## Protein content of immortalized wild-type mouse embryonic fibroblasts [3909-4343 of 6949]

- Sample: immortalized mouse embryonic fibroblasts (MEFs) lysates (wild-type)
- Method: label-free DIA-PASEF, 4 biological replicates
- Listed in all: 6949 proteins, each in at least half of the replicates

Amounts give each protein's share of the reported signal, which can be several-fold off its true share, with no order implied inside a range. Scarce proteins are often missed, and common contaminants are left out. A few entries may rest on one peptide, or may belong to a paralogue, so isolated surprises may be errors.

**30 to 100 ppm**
- Abhd4, (Lyso)-N-acylphosphatidylethanolamine lipase
- Acbd5, Acyl-CoA-binding domain-containing protein 5
- Afap1l2, Actin filament-associated protein 1-like 2
- Alg10b, Dol-P-Glc:Glc(2)Man(9)GlcNAc(2)-PP-Dol alpha-1,2-glucosyltransferase
- Alkbh3, Alpha-ketoglutarate-dependent dioxygenase alkB homolog 3
- Ano10, Anoctamin-10
- Apobec3, DNA dC->dU-editing enzyme APOBEC-3
- Arhgef5, Rho guanine nucleotide exchange factor 5
- Atg16l1, Autophagy-related protein 16-1
- Atp11b, Phospholipid-transporting ATPase IF
- Bacc1, BPTF-associated chromatin complex component 1
- Bag5, BAG family molecular chaperone regulator 5
- Bcl2l1, Bcl-2-like protein 1
- Bloc1s5, Biogenesis of lysosome-related organelles complex 1 subunit 5
- Bloc1s6, Biogenesis of lysosome-related organelles complex 1 subunit 6
- Bnip2, BCL2/adenovirus E1B 19 kDa protein-interacting protein 2
- Ca5b, Carbonic anhydrase 5B, mitochondrial
- Ccnb2, G2/mitotic-specific cyclin-B2
- Ccs, Copper chaperone for superoxide dismutase
- Cdc42ep2, Cdc42 effector protein 2
- Cfap221, Cilia- and flagella-associated protein 221
- Chaf1a, Chromatin assembly factor 1 subunit A
- Chek2, Serine/threonine-protein kinase Chk2
- Cmtm7, CKLF-like MARVEL transmembrane domain-containing protein 7
- Cnot8, CCR4-NOT transcription complex subunit 8
- Cox15, Heme A synthase COX15
- Cr1l, Complement component receptor 1-like protein
- Ctu1, Cytoplasmic tRNA 2-thiolation protein 1
- Dcaf1, DDB1- and CUL4-associated factor 1
- Ddi2, Protein DDI1 homolog 2
- Dhcr24, Delta(24)-sterol reductase
- Dhrs13, Dehydrogenase/reductase SDR family member 13
- Dnm1, Dynamin-1
- Dnph1, 5-hydroxymethyl-dUMP N-hydrolase
- Dus2, tRNA-dihydrouridine(20) synthase [NAD(P)+]-like
- Dvl1, Segment polarity protein dishevelled homolog DVL-1
- Dym, Dymeclin
- Eef2k, Eukaryotic elongation factor 2 kinase
- Efemp2, EGF-containing fibulin-like extracellular matrix protein 2
- Exosc1, Exosome complex component CSL4
- Exosc5, Exosome complex component RRP46
- Exosc8, Exosome complex component RRP43
- Faim, Fas apoptotic inhibitory molecule 1
- Fam3a, Protein FAM3A
- Fbxo2, F-box only protein 2
- Fhip2a, FHF complex subunit HOOK interacting protein 2A
- Flot1, Flotillin-1
- Galm, Galactose mutarotase
- Gar1, H/ACA ribonucleoprotein complex subunit 1
- Gen1, Flap endonuclease GEN homolog 1
- Gid8, Glucose-induced degradation protein 8 homolog
- Gipc1, PDZ domain-containing protein GIPC1
- Golga1, Golgin subfamily A member 1
- Gorab, RAB6-interacting golgin
- Gpam, Glycerol-3-phosphate acyltransferase 1, mitochondrial
- Gpr39, G-protein coupled receptor 39
- Gtf2e1, General transcription factor IIE subunit 1
- Hagh, Hydroxyacylglutathione hydrolase, mitochondrial
- Has1, Hyaluronan synthase 1
- Heatr5b, HEAT repeat-containing protein 5B
- Heatr6, HEAT repeat-containing protein 6
- Hic2, Hypermethylated in cancer 2 protein
- Hip1, Huntingtin-interacting protein 1
- Hmmr, Hyaluronan mediated motility receptor
- Igfbp7, Insulin-like growth factor-binding protein 7
- Isg20, Interferon-stimulated gene 20 kDa protein
- Jmy, Junction-mediating and -regulatory protein
- Kdm1a, Lysine-specific histone demethylase 1A
- Lamtor3, Ragulator complex protein LAMTOR3
- Lancl3, LanC-like protein 3
- Lars2, Probable leucine--tRNA ligase, mitochondrial
- Leng8, Leukocyte receptor cluster member 8 homolog
- Lgals8, Galectin-8
- Lpcat4, Lysophospholipid acyltransferase LPCAT4
- Lrig1, Leucine-rich repeats and immunoglobulin-like domains protein 1
- Lrp1b, Low-density lipoprotein receptor-related protein 1B
- Manbal, Protein MANBAL
- Map2k6, Dual specificity mitogen-activated protein kinase kinase 6
- Matr3, Matrin-3
- Med23, Mediator of RNA polymerase II transcription subunit 23
- Melk, Maternal embryonic leucine zipper kinase
- Mettl13, eEF1A lysine and N-terminal methyltransferase
- Mettl16, RNA N(6)-adenosine-methyltransferase METTL16
- Mettl26, Methyltransferase-like 26
- Mid1, E3 ubiquitin-protein ligase Midline-1
- Mid1ip1, Mid1-interacting protein 1
- Mki67, Proliferation marker protein Ki-67
- Mphosph6, M-phase phosphoprotein 6
- Mpi, Mannose-6-phosphate isomerase
- Mrpl21, Large ribosomal subunit protein bL21m
- Mrpl35, Large ribosomal subunit protein bL35m
- Mrps12, Small ribosomal subunit protein uS12m
- N4bp1, NEDD4-binding protein 1
- NCALD, Neurocalcin-delta
- Ncapd3, Condensin-2 complex subunit D3
- Nck2, Cytoplasmic protein NCK2
- Ncor1, Nuclear receptor corepressor 1
- Ndc80, Kinetochore protein NDC80 homolog
- NEMP1, Nuclear envelope integral membrane protein 1
- Nid2, Nidogen-2
- Nop2, 28S rRNA (cytosine-C(5))-methyltransferase
- Notch1, Neurogenic locus notch homolog protein 1
- Nt5c3a, Cytosolic 5'-nucleotidase 3A
- ORMDL3, ORM1-like protein 3
- Pank3, Pantothenate kinase 3
- Parl, Presenilin-associated rhomboid-like protein, mitochondrial
- Pcf11, Pre-mRNA cleavage complex 2 protein Pcf11
- Pcid2, PCI domain-containing protein 2
- Pelo, Protein pelota homolog
- Pigu, GPI-anchor transamidase component PIGU
- Pkd2, Polycystin-2
- Plppr4, Phospholipid phosphatase-related protein type 4
- Pofut1, GDP-fucose protein O-fucosyltransferase 1
- Pold2, DNA polymerase delta subunit 2
- Ppil3, Peptidyl-prolyl cis-trans isomerase-like 3
- Ppp1r12b, Protein phosphatase 1 regulatory subunit 12B
- Ppp4r3b, Serine/threonine-protein phosphatase 4 regulatory subunit 3B
- Prkd1, Serine/threonine-protein kinase D1
- Prkd3, Serine/threonine-protein kinase D3
- Prmt6, Protein arginine N-methyltransferase 6
- PRPF38A, Pre-mRNA-splicing factor 38A
- Prrx1, Paired mesoderm homeobox protein 1
- Psmg4, Proteasome assembly chaperone 4
- Ptpre, Receptor-type tyrosine-protein phosphatase epsilon
- Ptrhd1, Putative peptidyl-tRNA hydrolase PTRHD1
- Qpctl, Glutaminyl-peptide cyclotransferase-like protein
- Rab24, Ras-related protein Rab-24
- Rassf2, Ras association domain-containing protein 2
- Rbm28, RNA-binding protein 28
- Rchy1, RING finger and CHY zinc finger domain-containing protein 1
- Riox2, Ribosomal oxygenase 2
- Rnf13, E3 ubiquitin-protein ligase RNF13
- Rps19bp1, Active regulator of SIRT1
- Rps6kb2, Ribosomal protein S6 kinase beta-2
- Rrp1, Ribosomal RNA processing protein 1 homolog A
- Rufy3, Protein RUFY3
- Safb, Scaffold attachment factor B1
- Samd4a, Protein Smaug homolog 1
- Scyl2, SCY1-like protein 2
- Sdc4, Syndecan-4
- Selenoi, Ethanolaminephosphotransferase 1
- Sgpp1, Sphingosine-1-phosphate phosphatase 1
- Sin3a, Paired amphipathic helix protein Sin3a
- Smndc1, Survival of motor neuron-related-splicing factor 30
- Snw1, SNW domain-containing protein 1
- Sphk1, Sphingosine kinase 1
- Spns1, Protein spinster homolog 1
- Srsf4, Serine/arginine-rich splicing factor 4
- Stn1, CST complex subunit STN1
- Stx18, Syntaxin-18
- Stx8, Syntaxin-8
- Sumf2, Inactive C-alpha-formylglycine-generating enzyme 2
- Synj2, Synaptojanin-2
- Szrd1, SUZ RNA-binding domain-containing
- Taf9, Transcription initiation factor TFIID subunit 9
- Tarbp2, RISC-loading complex subunit TARBP2
- Tfip11, Tuftelin-interacting protein 11
- Tigar, Fructose-2,6-bisphosphatase TIGAR
- TIMM22, Mitochondrial import inner membrane translocase subunit Tim22
- Timm23, Mitochondrial import inner membrane translocase subunit Tim23
- Tle3, Transducin-like enhancer protein 3
- Tln2, Talin-2
- TMEM147, BOS complex subunit TMEM147
- TMEM167A, Protein kish-A
- Tmem256, Transmembrane protein 256
- Tmem65, Transmembrane protein 65
- Tor1a, Torsin-1A
- Trappc13, Trafficking protein particle complex subunit 13
- Trappc9, Trafficking protein particle complex subunit 9
- Trmt6, tRNA (adenine(58)-N(1))-methyltransferase non-catalytic subunit TRM6
- Tspan9, Tetraspanin-9
- Tubgcp3, Gamma-tubulin complex component 3
- Tut4, Terminal uridylyltransferase 4
- Usp16, Ubiquitin carboxyl-terminal hydrolase 16
- Vhl, von Hippel-Lindau disease tumor suppressor
- Vps4a, Vacuolar protein sorting-associated protein 4A
- Wdr74, WD repeat-containing protein 74
- Wiz, Protein Wiz
- Wwp1, NEDD4-like E3 ubiquitin-protein ligase WWP1
- Zfyve1, Zinc finger FYVE domain-containing protein 1

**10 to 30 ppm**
- Aars2, Alanine--tRNA ligase, mitochondrial
- Abhd11, sn-1-specific diacylglycerol lipase ABHD11
- Acbd6, Acyl-CoA-binding domain-containing protein 6
- Acsf3, Malonate--CoA ligase ACSF3, mitochondrial
- Actr8, Actin-related protein 8
- Ada, Adenosine deaminase
- Adat2, tRNA-specific adenosine deaminase 2
- Add3, Gamma-adducin
- Adnp, Activity-dependent neuroprotector homeobox protein
- Aifm2, Ferroptosis suppressor protein 1
- Akt1s1, Proline-rich AKT1 substrate 1
- Aldh3b1, Aldehyde dehydrogenase family 3 member B1
- Amot, Angiomotin
- Angptl2, Angiopoietin-related protein 2
- Ankmy2, Ankyrin repeat and MYND domain-containing protein 2
- Ap4m1, AP-4 complex subunit mu-1
- Aph1a, Gamma-secretase subunit APH-1A
- Araf, Serine/threonine-protein kinase A-Raf
- Arl2bp, ADP-ribosylation factor-like protein 2-binding protein
- Armc6, Armadillo repeat-containing protein 6
- Arpc1a, Actin-related protein 2/3 complex subunit 1A
- Ascc1, Activating signal cointegrator 1 complex subunit 1
- Atg4b, Cysteine protease ATG4B
- Bckdha, 2-oxoisovalerate dehydrogenase subunit alpha, mitochondrial
- Bcr, Breakpoint cluster region protein
- Bet1, BET1 homolog
- Bgn, Biglycan
- Bloc1s1, Biogenesis of lysosome-related organelles complex 1 subunit 1
- Bltp3b, Bridge-like lipid transfer protein family member 3B
- BNIP3L, BCL2/adenovirus E1B 19 kDa protein-interacting protein 3-like
- Borcs5, BLOC-1-related complex subunit 5
- Camk2g, Calcium/calmodulin-dependent protein kinase type II subunit gamma
- Cap2, Adenylyl cyclase-associated protein 2
- Ccnt1, Cyclin-T1
- Cd99l2, CD99 antigen-like protein 2
- Cdc34, Ubiquitin-conjugating enzyme E2 R1
- Cdc42bpa, Serine/threonine-protein kinase MRCK alpha
- Cdc42ep4, Cdc42 effector protein 4
- Cers6, Ceramide synthase 6
- Chchd4, Mitochondrial intermembrane space import and assembly protein 40
- Clptm1l, Lipid scramblase CLPTM1L
- Cnot11, CCR4-NOT transcription complex subunit 11
- CNOT7, CCR4-NOT transcription complex subunit 7
- Cog2, Conserved oligomeric Golgi complex subunit 2
- Commd1, COMM domain-containing protein 1
- Commd7, COMM domain-containing protein 7
- Cplx2, Complexin-2
- Crat, Carnitine O-acetyltransferase
- Ctnnbip1, Beta-catenin-interacting protein 1
- Daglb, Diacylglycerol lipase-beta
- DDA1, DET1- and DDB1-associated protein 1
- Dis3l2, DIS3-like exonuclease 2
- Dnajc1, DnaJ homolog subfamily C member 1
- Dph5, Diphthine methyl ester synthase
- Dpy19l1, Protein C-mannosyl-transferase DPY19L1
- Echdc1, Ethylmalonyl-CoA decarboxylase
- Edc3, Enhancer of mRNA-decapping protein 3
- Eed, Polycomb protein EED
- Elovl7, Very long chain fatty acid elongase 7
- Entpd7, Ectonucleoside triphosphate diphosphohydrolase 7
- Ercc3, General transcription and DNA repair factor IIH helicase/translocase subunit XPB
- Ercc6l, DNA excision repair protein ERCC-6-like
- Ergic3, Endoplasmic reticulum-Golgi intermediate compartment protein 3
- Erlec1, Endoplasmic reticulum lectin 1
- Erlin1, Erlin-1
- Esco2, N-acetyltransferase ESCO2
- Esf1, ESF1 homolog
- Exoc2, Exocyst complex component 2
- Exog, Nuclease EXOG, mitochondrial
- Exosc3, Exosome complex component RRP40
- F2r, Proteinase-activated receptor 1
- Fam83h, Protein FAM83H
- Fer, Tyrosine-protein kinase Fer
- Fez2, Fasciculation and elongation protein zeta-2
- Fmnl3, Formin-like protein 3
- Fzd7, Frizzled-7
- Gab1, GRB2-associated-binding protein 1
- Ggps1, Geranylgeranyl pyrophosphate synthase
- GGT7, Glutathione hydrolase 7
- Gins1, DNA replication complex GINS protein PSF1
- Gins3, DNA replication complex GINS protein PSF3
- Gja1, Gap junction alpha-1 protein
- Glmn, Glomulin
- Glrx5, Glutaredoxin-related protein 5, mitochondrial
- Glul, Glutamine synthetase
- Gnpat, Dihydroxyacetone phosphate acyltransferase
- Gnpnat1, Glucosamine 6-phosphate N-acetyltransferase
- Gpat4, Glycerol-3-phosphate acyltransferase 4
- Gpatch11, G patch domain-containing protein 11
- Gpn1, GPN-loop GTPase 1
- Gpr107, Protein GPR107
- Gpsm1, G-protein-signaling modulator 1
- Gramd4, GRAM domain-containing protein 4
- Gtf3c1, General transcription factor 3C polypeptide 1
- Hdac3, Histone deacetylase 3
- Hdac4, Histone deacetylase 4
- Hdac6, Protein deacetylase HDAC6
- Hibch, 3-hydroxyisobutyryl-CoA hydrolase, mitochondrial
- Hmgcl, Hydroxymethylglutaryl-CoA lyase, mitochondrial
- Hsd17b7, 3-keto-steroid reductase/17-beta-hydroxysteroid dehydrogenase 7
- Ifit3, Interferon-induced protein with tetratricopeptide repeats 3
- Ift25, Intraflagellar transport protein 25 homolog
- Ift27, Intraflagellar transport protein 27 homolog
- Ik, Protein Red
- Il1rap, Interleukin-1 receptor accessory protein
- Insr, Insulin receptor
- Ipo13, Importin-13
- Iqcb1, IQ calmodulin-binding motif-containing protein 1
- Irgc, Interferon-inducible GTPase 5
- Irgq, Immunity-related GTPase family Q protein
- Iscu, Iron-sulfur cluster assembly enzyme ISCU
- Isoc2a, Isochorismatase domain-containing protein 2A
- Itch, E3 ubiquitin-protein ligase Itchy
- Itsn2, Intersectin-2
- Kctd10, BTB/POZ domain-containing adapter for CUL3-mediated RhoA degradation protein 3
- Keap1, Kelch-like ECH-associated protein 1
- Kirrel1, Kin of IRRE-like protein 1
- Klra4, Killer cell lectin-like receptor 4
- Lage3, EKC/KEOPS complex subunit Lage3
- Ldb1, LIM domain-binding protein 1
- Lemd3, Inner nuclear membrane protein Man1
- Lmcd1, LIM and cysteine-rich domains protein 1
- Lrch3, DISP complex protein LRCH3
- Ltbp3, Latent-transforming growth factor beta-binding protein 3
- Man1a1, Mannosyl-oligosaccharide 1,2-alpha-mannosidase IA
- Mapkap1, Target of rapamycin complex 2 subunit MAPKAP1
- Max, Protein max
- Maz, Myc-associated zinc finger protein
- Mccc1, Methylcrotonoyl-CoA carboxylase subunit alpha, mitochondrial
- Mdp1, Magnesium-dependent phosphatase 1
- Med1, Mediator of RNA polymerase II transcription subunit 1
- Med30, Mediator of RNA polymerase II transcription subunit 30
- Med4, Mediator of RNA polymerase II transcription subunit 4
- Mfsd5, Molybdate-anion transporter
- Mnat1, CDK-activating kinase assembly factor MAT1
- Mphosph10, U3 small nucleolar ribonucleoprotein protein MPP10
- Mre11, Double-strand break repair protein MRE11
- Mrpl32, Large ribosomal subunit protein bL32m
- MRPL48, Large ribosomal subunit protein mL48
- Mrpl49, Large ribosomal subunit protein mL49
- Mrpl51, Large ribosomal subunit protein mL51
- Mrpl55, Large ribosomal subunit protein mL55
- Mrps18a, Large ribosomal subunit protein mL66
- Mrtfa, Myocardin-related transcription factor A
- Msra, Mitochondrial peptide methionine sulfoxide reductase
- Msrb1, Methionine-R-sulfoxide reductase B1
- Myo1e, Unconventional myosin-Ie
- Naaa, N-acylethanolamine-hydrolyzing acid amidase
- Ncaph2, Condensin-2 complex subunit H2
- Nme7, Nucleoside diphosphate kinase homolog 7
- Notch2, Neurogenic locus notch homolog protein 2
- Npr2, Atrial natriuretic peptide receptor 2
- Nudt2, Bis(5'-nucleosyl)-tetraphosphatase [asymmetrical]
- Opa3, Optic atrophy 3 protein homolog
- Os9, Protein OS-9
- Pacs1, Phosphofurin acidic cluster sorting protein 1
- Parp10, Protein mono-ADP-ribosyltransferase PARP10
- Parp4, Protein mono-ADP-ribosyltransferase PARP4
- PCMTD1, Protein-L-isoaspartate O-methyltransferase domain-containing protein 1
- Pdp1, [Pyruvate dehydrogenase [acetyl-transferring]]-phosphatase 1, mitochondrial
- Pdxp, Chronophin
- Pgm2l1, Glucose 1,6-bisphosphate synthase
- Pgpep1, Pyroglutamyl-peptidase 1
- Phc2, Polyhomeotic-like protein 2
- Pikfyve, 1-phosphatidylinositol 3-phosphate 5-kinase
- Pisd, Phosphatidylserine decarboxylase proenzyme, mitochondrial
- Pitpnm1, Membrane-associated phosphatidylinositol transfer protein 1
- Plp2, Proteolipid protein 2
- Pnn, Pinin
- Pole4, DNA polymerase epsilon subunit 4
- Polr2d, DNA-directed RNA polymerase II subunit RPB4
- Ppif, Peptidyl-prolyl cis-trans isomerase F, mitochondrial
- Ppig, Peptidyl-prolyl cis-trans isomerase G
- Prkaca, cAMP-dependent protein kinase catalytic subunit alpha
- Prmt9, Protein arginine N-methyltransferase 9
- Psmb10, Proteasome subunit beta type-10
- Ptrh1, Probable peptidyl-tRNA hydrolase
- Pttg1, Securin
- Pura, Transcriptional activator protein Pur-alpha
- Qtrt2, Queuine tRNA-ribosyltransferase accessory subunit 2
- R3hcc1l, Coiled-coil domain-containing protein R3HCC1L
- Rab3ip, Rab-3A-interacting protein
- Reep3, Receptor expression-enhancing protein 3
- Rprd2, Regulation of nuclear pre-mRNA domain-containing protein 2
- Ryr3, Ryanodine receptor 3
- Scd1, Acyl-CoA desaturase 1
- Scnm1, Sodium channel modifier 1
- Sco2, Protein SCO2 homolog, mitochondrial
- Sec11c, Signal peptidase complex catalytic subunit SEC11C
- SELENOK, Selenoprotein K
- Sirt2, NAD-dependent protein deacetylase sirtuin-2
- Slbp, Histone RNA hairpin-binding protein
- Slc25a22, Mitochondrial glutamate carrier 1
- Slc29a1, Equilibrative nucleoside transporter 1
- Slc30a4, Probable proton-coupled zinc antiporter SLC30A4
- Slc30a7, Zinc transporter 7
- Slc33a1, Acetyl-coenzyme A transporter 1
- Slc35e1, Solute carrier family 35 member E1
- Slc4a7, Sodium bicarbonate cotransporter 3
- Slc7a6os, Probable RNA polymerase II nuclear localization protein SLC7A6OS
- Slc9a1, Sodium/hydrogen exchanger 1
- Slmap, Sarcolemmal membrane-associated protein
- Smg1, Serine/threonine-protein kinase SMG1
- Smg8, Nonsense-mediated mRNA decay factor SMG8
- Sqle, Squalene monooxygenase
- Srek1ip1, Protein SREK1IP1
- Stard3nl, STARD3 N-terminal-like protein
- Syne1, Nesprin-1
- Tacc2, Transforming acidic coiled-coil-containing protein 2
- Taok3, Serine/threonine-protein kinase TAO3
- Tbc1d9b, TBC1 domain family member 9B
- Tbcel, Tubulin-specific chaperone cofactor E-like protein
- Tcp11l1, T-complex protein 11-like protein 1
- Tdg, G/T mismatch-specific thymine DNA glycosylase
- Them6, Protein THEM6
- THOC3, THO complex subunit 3
- Thrap3, Thyroid hormone receptor-associated protein 3
- Thyn1, Thymocyte nuclear protein 1
- Tma16, Translation machinery-associated protein 16
- Tmem126b, Complex I assembly factor TMEM126B, mitochondrial
- Tmem161a, Transmembrane protein 161A
- Tmem259, Membralin
- Tmem59, Transmembrane protein 59
- Tmem70, Transmembrane protein 70, mitochondrial
- Tnfrsf10b, Tumor necrosis factor receptor superfamily member 10B
- Tnk2, Activated CDC42 kinase 1
- Top2a, DNA topoisomerase 2-alpha
- Top3b, DNA topoisomerase 3-beta-1
- Tor1b, Torsin-1B
- Trappc12, Trafficking protein particle complex subunit 12
- Trio, Triple functional domain protein
- Trmt10c, tRNA methyltransferase 10 homolog C
- Tsc22d4, TSC22 domain family protein 4
- Ttl, Tubulin--tyrosine ligase
- Tubal3, Tubulin alpha chain-like 3
- TUBB3, Tubulin beta-3 chain
- Twf2, Twinfilin-2
- Ube2j2, Ubiquitin-conjugating enzyme E2 J2
- Usp9y, Ubiquitin carboxyl-terminal hydrolase 9Y
- Uxs1, UDP-glucuronic acid decarboxylase 1
- Vill, Villin-like protein
- Vkorc1l1, Vitamin K epoxide reductase complex subunit 1-like protein 1
- Vps18, Vacuolar protein sorting-associated protein 18 homolog
- Vps37a, Vacuolar protein sorting-associated protein 37A
- Vps37c, Vacuolar protein sorting-associated protein 37C
- Vps39, Vam6/Vps39-like protein
- Vti1a, Vesicle transport through interaction with t-SNAREs homolog 1A
- Wdr33, pre-mRNA 3' end processing protein WDR33
- Xpnpep3, Xaa-Pro aminopeptidase 3
- Xpo6, Exportin-6
- Yif1b, Protein YIF1B
- Zdhhc13, Palmitoyltransferase ZDHHC13
- Zfr, Zinc finger RNA-binding protein
- Zfyve16, Zinc finger FYVE domain-containing protein 16
- Znhit6, Box C/D snoRNA protein 1